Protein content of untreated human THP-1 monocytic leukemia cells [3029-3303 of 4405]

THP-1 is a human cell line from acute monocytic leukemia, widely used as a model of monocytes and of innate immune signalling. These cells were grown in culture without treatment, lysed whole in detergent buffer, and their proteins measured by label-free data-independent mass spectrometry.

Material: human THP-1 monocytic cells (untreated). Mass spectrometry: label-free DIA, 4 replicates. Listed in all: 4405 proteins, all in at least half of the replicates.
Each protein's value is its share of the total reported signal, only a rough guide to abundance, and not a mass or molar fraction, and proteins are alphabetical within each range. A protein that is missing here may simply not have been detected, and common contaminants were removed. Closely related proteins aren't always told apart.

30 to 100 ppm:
ABRAXAS2 (BRISC complex subunit Abraxas 2); ADCY9 (Adenylate cyclase type 9); ADO (2-aminoethanethiol dioxygenase); ALDH3A2 (Aldehyde dehydrogenase family 3 member A2); ANKRD28 (Serine/threonine-protein phosphatase 6 regulatory ankyrin repeat subunit A); ANKZF1 (tRNA endonuclease ANKZF1); ANLN (Anillin); APOOL (MICOS complex subunit MIC27); ARAF (Serine/threonine-protein kinase A-Raf); ARHGAP27 (Rho GTPase-activating protein 27); ARHGEF10L (Rho guanine nucleotide exchange factor 10-like protein); ARHGEF40 (Rho guanine nucleotide exchange factor 40); ARID2 (AT-rich interactive domain-containing protein 2); ARL14EP (ARL14 effector protein); ARMH3 (Armadillo-like helical domain-containing protein 3); ATG16L1 (Autophagy-related protein 16-1); ATG5 (Autophagy protein 5); ATN1 (Atrophin-1).
AXL (Tyrosine-protein kinase receptor UFO); AZI2 (5-azacytidine-induced protein 2); BLOC1S4 (Biogenesis of lysosome-related organelles complex 1 subunit 4); BMP8B (Bone morphogenetic protein 8B); BORA (Protein aurora borealis); C3 (Complement C3); C3orf38 (Uncharacterized protein C3orf38); CACTIN (Splicing factor Cactin); CALM1/CALM2/CALM3 (Calmodulin-1); CAMK1D (Calcium/calmodulin-dependent protein kinase type 1D); CAMSAP3 (Calmodulin-regulated spectrin-associated protein 3); CAPN7 (Calpain-7); CCDC50 (Coiled-coil domain-containing protein 50); CCDC59 (Thyroid transcription factor 1-associated protein 26); CDC40 (Pre-mRNA-processing factor 17); CDC42BPB (Serine/threonine-protein kinase MRCK beta); CDK5RAP3 (CDK5 regulatory subunit-associated protein 3); CDKN2AIP (CDKN2A-interacting protein).
CEP250 (Centrosome-associated protein CEP250); CES2 (Cocaine esterase); CHAMP1 (Chromosome alignment-maintaining phosphoprotein 1); CHD1 (Chromodomain-helicase-DNA-binding protein 1); CLIP1 (CAP-Gly domain-containing linker protein 1); CNOT10 (CCR4-NOT transcription complex subunit 10); CRK (Adapter molecule crk); CRNKL1 (Crooked neck-like protein 1); CRTC2 (CREB-regulated transcription coactivator 2); CRTC3 (CREB-regulated transcription coactivator 3); CSNK1A1 (Casein kinase I isoform alpha); CSNK1D (Casein kinase I isoform delta); CUSTOS (Protein CUSTOS); CXorf38 (Uncharacterized protein CXorf38); CYP2S1 (Cytochrome P450 2S1); DCAF10 (DDB1- and CUL4-associated factor 10); DCAF11 (DDB1- and CUL4-associated factor 11); DCAF5 (DDB1- and CUL4-associated factor 5).
DDHD2 (Triacylglycerol hydrolase DDHD2); DDX60L (Probable ATP-dependent RNA helicase DDX60-like); DENND1A (DENN domain-containing protein 1A); DHX16 (Pre-mRNA-splicing factor ATP-dependent RNA helicase DHX16); DKC1 (H/ACA ribonucleoprotein complex subunit DKC1); DLG1 (Disks large homolog 1); DNPH1 (5-hydroxymethyl-dUMP N-hydrolase); DOCK7 (Dedicator of cytokinesis protein 7); DOP1B (Protein DOP1B); DUSP12 (Dual specificity protein phosphatase 12); DYM (Dymeclin); EAF2 (ELL-associated factor 2); EDEM3 (ER degradation-enhancing alpha-mannosidase-like protein 3); EIF5A (Eukaryotic translation initiation factor 5A-1); ELF4 (ETS-related transcription factor Elf-4); EMC3 (ER membrane protein complex subunit 3); EP300 (Histone acetyltransferase p300); ERLIN2 (Erlin-2).
FAHD2A (Oxaloacetate tautomerase FAHD2A, mitochondrial); FBXL8 (F-box/LRR-repeat protein 8); FLNA (Filamin-A); FRYL (Protein furry homolog-like); FTSJ3 (pre-rRNA 2'-O-ribose RNA methyltransferase FTSJ3); GCDH (Glutaryl-CoA dehydrogenase, mitochondrial); GET4 (Golgi to ER traffic protein 4 homolog); GHDC (GH3 domain-containing protein); GINS1 (DNA replication complex GINS protein PSF1); GMDS (GDP-mannose 4,6 dehydratase); GNA15 (Guanine nucleotide-binding protein subunit alpha-15); GON4L (GON-4-like protein); GPCPD1 (Glycerophosphocholine phosphodiesterase GPCPD1); GSTCD (Glutathione S-transferase C-terminal domain-containing protein); GTF3C3 (General transcription factor 3C polypeptide 3); HACE1 (E3 ubiquitin-protein ligase HACE1); HARS2 (Histidine--tRNA ligase, mitochondrial); HECTD4 (Probable E3 ubiquitin-protein ligase HECTD4).
HELLS (Lymphoid-specific helicase); HELZ2 (3'-5' exoribonuclease HELZ2); HGS (Hepatocyte growth factor-regulated tyrosine kinase substrate); HIP1R (Huntingtin-interacting protein 1-related protein); HMGB1 (High mobility group protein B1); HOMER3 (Homer protein homolog 3); IBTK (Inhibitor of Bruton tyrosine kinase); IGSF8 (Immunoglobulin superfamily member 8); IMP3 (U3 small nucleolar ribonucleoprotein protein IMP3); IMPA2 (Inositol monophosphatase 2); INO80C (INO80 complex subunit C); INTS2 (Integrator complex subunit 2); INTS3 (Integrator complex subunit 3); IPO8 (Importin-8); IRAG2 (Inositol 1,4,5-triphosphate receptor associated 2); IRF2BP1 (Interferon regulatory factor 2-binding protein 1); ITGAM (Integrin alpha-M); ITGAX (Integrin alpha-X).
KANK1 (KN motif and ankyrin repeat domain-containing protein 1); KANSL3 (KAT8 regulatory NSL complex subunit 3); KDM2B (Lysine-specific demethylase 2B); KDM5A (Lysine-specific demethylase 5A); KDM5C (Lysine-specific demethylase 5C); KRR1 (KRR1 small subunit processome component homolog); LLGL1 (Lethal(2) giant larvae protein homolog 1); LRCH1 (Leucine-rich repeat and calponin homology domain-containing protein 1); MAP1S (Microtubule-associated protein 1S); MAP2K6 (Dual specificity mitogen-activated protein kinase kinase 6); MAST2 (Microtubule-associated serine/threonine-protein kinase 2); MASTL (Serine/threonine-protein kinase greatwall); MCCC1 (Methylcrotonoyl-CoA carboxylase subunit alpha, mitochondrial); MDP1 (Magnesium-dependent phosphatase 1); MEAK7 (MTOR-associated protein MEAK7); MED13 (Mediator of RNA polymerase II transcription subunit 13); MEIS2 (Homeobox protein Meis2); METTL13 (eEF1A lysine and N-terminal methyltransferase).
MGA (MAX gene-associated protein); MID1IP1 (Mid1-interacting protein 1); MIEF1 (Mitochondrial dynamics protein MIEF1); MRPL11 (Large ribosomal subunit protein uL11m); MRPL52 (Large ribosomal subunit protein mL52); MRPL9 (Large ribosomal subunit protein bL9m); MRTFA (Myocardin-related transcription factor A); MTA1 (Metastasis-associated protein MTA1); MTF2 (Metal-response element-binding transcription factor 2); MTMR8 (Phosphatidylinositol-3,5-bisphosphate 3-phosphatase MTMR8); MTX1 (Metaxin-1); NAA35 (N-alpha-acetyltransferase 35, NatC auxiliary subunit); NAAA (N-acylethanolamine-hydrolyzing acid amidase); NAGLU (Alpha-N-acetylglucosaminidase); NCEH1 (Neutral cholesterol ester hydrolase 1); NDRG2 (Protein NDRG2); NFATC2IP (NFATC2-interacting protein); NFKBIB (NF-kappa-B inhibitor beta).
NFYC (Nuclear transcription factor Y subunit gamma); NIFK (MKI67 FHA domain-interacting nucleolar phosphoprotein); NOM1 (Nucleolar MIF4G domain-containing protein 1); NUDT19 (Acyl-coenzyme A diphosphatase NUDT19); ORC2 (Origin recognition complex subunit 2); ORC3 (Origin recognition complex subunit 3); OS9 (Protein OS-9); OSBPL8 (Oxysterol-binding protein-related protein 8); OXSR1 (Serine/threonine-protein kinase OSR1); PANK4 (4'-phosphopantetheine phosphatase); PARP12 (Protein mono-ADP-ribosyltransferase PARP12); PC (Pyruvate carboxylase, mitochondrial); PDCL (Phosducin-like protein); PDXK (Pyridoxal kinase); PEPD (Xaa-Pro dipeptidase); PHF2 (Lysine-specific demethylase PHF2); PHF3 (PHD finger protein 3); PIBF1 (Progesterone-induced-blocking factor 1).
PIGU (GPI-anchor transamidase component PIGU); PIK3R2 (Phosphatidylinositol 3-kinase regulatory subunit beta); PIK3R4 (Phosphoinositide 3-kinase regulatory subunit 4); PIP4K2C (Phosphatidylinositol 5-phosphate 4-kinase type-2 gamma); PITPNB (Phosphatidylinositol transfer protein beta isoform); PLCG1 (1-phosphatidylinositol 4,5-bisphosphate phosphodiesterase gamma-1); PLPPR3 (Phospholipid phosphatase-related protein type 3); PPP1R18 (Phostensin); PPP2R5A (Serine/threonine-protein phosphatase 2A 56 kDa regulatory subunit alpha isoform); PPP6R3 (Serine/threonine-protein phosphatase 6 regulatory subunit 3); PRPSAP2 (Phosphoribosyl pyrophosphate synthase-associated protein 2); PRUNE1 (Exopolyphosphatase PRUNE1); PTGS1 (Prostaglandin G/H synthase 1); QTRT2 (Queuine tRNA-ribosyltransferase accessory subunit 2); RAB8B (Ras-related protein Rab-8B); RB1 (Retinoblastoma-associated protein); RB1CC1 (RB1-inducible coiled-coil protein 1); RBBP5 (Retinoblastoma-binding protein 5).
RBM33 (RNA-binding protein 33); RBM47 (RNA-binding protein 47); RECQL (ATP-dependent DNA helicase Q1); RFX1 (MHC class II regulatory factor RFX1); RFX3 (Transcription factor RFX3); RHBDF2 (Inactive rhomboid protein 2); RIF1 (Telomere-associated protein RIF1); RIMS3 (Regulating synaptic membrane exocytosis protein 3); RMDN1 (Regulator of microtubule dynamics protein 1); RNF169 (E3 ubiquitin-protein ligase RNF169); RPL23A (Large ribosomal subunit protein uL23); RPL38 (Large ribosomal subunit protein eL38); RPS6KB1 (Ribosomal protein S6 kinase beta-1); RRP1 (Ribosomal RNA processing protein 1 homolog A); RUNX3 (Runt-related transcription factor 3); RUSF1 (RUS family member 1); SACS (Sacsin); SAMD9 (Sterile alpha motif domain-containing protein 9).
SCFD1 (Sec1 family domain-containing protein 1); SCIN (Scinderin); SDSL (Serine dehydratase-like); SEC24A (Protein transport protein Sec24A); SEL1L (Protein sel-1 homolog 1); SERPINB10 (Serpin B10); SESN3 (Sestrin-3); SETD1A (Histone-lysine N-methyltransferase SETD1A); SFMBT2 (Scm-like with four MBT domains protein 2); SFXN4 (Sideroflexin-4); SIAE (Sialate O-acetylesterase); SKIC2 (Superkiller complex protein 2); SKP2 (S-phase kinase-associated protein 2); SLC25A4 (ADP/ATP translocase 1); SLC29A1 (Equilibrative nucleoside transporter 1); SMARCC1 (SWI/SNF complex subunit SMARCC1); SNTB2 (Beta-2-syntrophin); SNX20 (Sorting nexin-20).
SNX6 (Sorting nexin-6); SNX9 (Sorting nexin-9); SOS1 (Son of sevenless homolog 1); SPDL1 (Protein Spindly); SPEN (Msx2-interacting protein); SRXN1 (Sulfiredoxin-1); STK26 (Serine/threonine-protein kinase 26); STRIP1 (Striatin-interacting protein 1); SVIL (Supervillin); SYNGR2 (Synaptogyrin-2); SYNJ2 (Synaptojanin-2); TAF1 (Transcription initiation factor TFIID subunit 1); TANGO6 (Transport and Golgi organization protein 6 homolog); TAOK1 (Serine/threonine-protein kinase TAO1); TARBP1 (tRNA (guanosine(18)-2'-O)-methyltransferase TARBP1); TATDN1 (Deoxyribonuclease TATDN1); TBC1D17 (TBC1 domain family member 17); TBC1D2B (TBC1 domain family member 2B).
TCAF1 (TRPM8 channel-associated factor 1); TEFM (Transcription elongation factor, mitochondrial); THBS1 (Thrombospondin-1); TIMM21 (Mitochondrial import inner membrane translocase subunit Tim21); TJP2 (Tight junction protein 2); TMED8 (Protein TMED8); TNRC6A (Trinucleotide repeat-containing gene 6A protein); TNRC6B (Trinucleotide repeat-containing gene 6B protein); TOP3B (DNA topoisomerase 3-beta-1); TP53RK (EKC/KEOPS complex subunit TP53RK); TRAPPC12 (Trafficking protein particle complex subunit 12); TRPT1 (tRNA 2'-phosphotransferase 1); TTC27 (Tetratricopeptide repeat protein 27); TTI1 (TELO2-interacting protein 1 homolog); TXNDC12 (Thioredoxin domain-containing protein 12); U2AF2 (Splicing factor U2AF 65 kDa subunit); UBE2Q1 (Ubiquitin-conjugating enzyme E2 Q1); UBQLN4 (Ubiquilin-4).
UCHL3 (Ubiquitin carboxyl-terminal hydrolase isozyme L3); UTP14A (U3 small nucleolar RNA-associated protein 14 homolog A); VPS26B (Vacuolar protein sorting-associated protein 26B); VPS29 (Vacuolar protein sorting-associated protein 29); VPS39 (Vam6/Vps39-like protein); VPS4B (Vacuolar protein sorting-associated protein 4B); VPS52 (Vacuolar protein sorting-associated protein 52 homolog); VRK1 (Serine/threonine-protein kinase VRK1); WDR44 (WD repeat-containing protein 44); WDR74 (WD repeat-containing protein 74); YEATS4 (YEATS domain-containing protein 4); YRDC (Threonylcarbamoyl-AMP synthase); ZBTB40 (Zinc finger and BTB domain-containing protein 40); ZCCHC4 (rRNA N(6)-adenosine-methyltransferase ZCCHC4); ZFC3H1 (Zinc finger C3H1 domain-containing protein); ZFP36L2 (mRNA decay activator protein ZFP36L2); ZFP91 (E3 ubiquitin-protein ligase ZFP91); ZHX2 (Zinc fingers and homeoboxes protein 2).
ZNF292 (Zinc finger protein 292); ZNF318 (Zinc finger protein 318); ZNF618 (Zinc finger protein 618); ZNF672 (Zinc finger protein 672); ZNHIT2 (Zinc finger HIT domain-containing protein 2).